Rattus norvegicus Rho GTPase activating protein 10 (Arhgap10) [D4AB50]

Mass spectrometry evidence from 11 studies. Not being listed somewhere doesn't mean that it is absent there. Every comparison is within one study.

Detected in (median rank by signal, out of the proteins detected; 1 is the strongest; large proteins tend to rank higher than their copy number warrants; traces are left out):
heart  #1600 of 5500 (2 studies, 1300 to 1800)
kidney  #1900 of 7600 (2 studies, 1200 to 2600)
bone marrow mesenchymal stromal cells  #2800 of 7300 (1 study)
NR8383 cells  #2600 of 6000 (1 study)
primitive heart tube  #3600 of 7100 (1 study)
right atrium  #3400 of 5700 (1 study)
heart primordium  #4200 of 7200 (1 study)
left atrium  #3800 of 5600 (1 study)
left ventricle  #3700 of 5400 (1 study)
INS-1E cells  #6600 of 10000 (1 study)

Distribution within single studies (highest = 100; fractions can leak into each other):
tumor cell spheroids 100, angiotumoroids 51, microvascular fragment spheroids 33

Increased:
angiotumoroids of primary rat breast tumor cells co-cultured with adipose-derived microvascular fragments in low-attachment culture vs spheroids of rat adipose-derived microvascular fragments grown in low-attachment culture; angiotumoroid (tumor cells plus microvascular fragments) vs microvascular fragment spheroid: 1.6-fold (n=4)

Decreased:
angiotumoroids of primary rat breast tumor cells co-cultured with adipose-derived microvascular fragments in low-attachment culture vs spheroids of primary rat breast tumor cells grown in low-attachment culture; angiotumoroid (tumor cells plus microvascular fragments) vs tumor cell spheroid: 2-fold (n=4)

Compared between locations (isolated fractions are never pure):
heart tissue of rats; right atrium vs right ventricle: 2.1-fold higher (n=3)

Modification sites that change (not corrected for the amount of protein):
S710 phosphorylation (D4AB50): kidney of Wistar rats; cyclosporine A (3 days) vs saline vehicle: 2-fold higher (n=4)